# Early LPS response of central carbon metabolites in wild-type mouse bone marrow-derived macrophages

Wild-type mouse bone marrow-derived macrophages were stimulated with lipopolysaccharide (LPS) for 3 h and compared with unstimulated cells. LPS activates TLR4 and rapidly increases glycolytic flux in macrophages. HILIC LC-MS measured glycolytic, pentose phosphate and TCA-cycle intermediates and cofactors.

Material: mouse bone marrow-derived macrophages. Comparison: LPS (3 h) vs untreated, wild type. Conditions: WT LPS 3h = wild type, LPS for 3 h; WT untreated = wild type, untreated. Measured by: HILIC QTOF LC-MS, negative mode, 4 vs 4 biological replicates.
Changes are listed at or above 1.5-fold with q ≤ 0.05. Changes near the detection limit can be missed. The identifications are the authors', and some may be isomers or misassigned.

Of 18 compounds compared, 10 were higher and none lower in “WT LPS 3h” than in “WT untreated”.

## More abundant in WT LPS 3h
{"name": "2-Phosphoglyceric acid or 3-Phosphoglyceric acid", "fold change": "5.5-fold", "consistent replicates": "4/4"}
{"name": "Phosphoenolpyruvic acid", "fold change": "3.9-fold", "consistent replicates": "4/4"}
{"name": "NADH", "fold change": "2.9-fold", "consistent replicates": "4/4"}
{"name": "Malic acid", "fold change": "2.6-fold", "consistent replicates": "4/4"}
{"name": "Citric acid or Isocitric acid", "fold change": "2.1-fold", "consistent replicates": "4/4"}
{"name": "Sedoheptulose 7-phosphate", "fold change": "2.1-fold", "consistent replicates": "4/4"}
{"name": "Fructose 1,6-bisphosphate", "fold change": "2.1-fold", "consistent replicates": "4/4"}
{"name": "Hexose phosphate", "fold change": "2-fold", "consistent replicates": "4/4"}
{"name": "NAD+", "fold change": "1.9-fold", "consistent replicates": "4/4"}
{"name": "Acetyl-CoA", "fold change": "1.6-fold", "consistent replicates": "4/4"}

After 3 h, 3-phosphoglycerate and phosphoenolpyruvate show the largest rises. NADH, malate and citrate/isocitrate also increase, so both lower glycolysis and the TCA cycle are affected early on.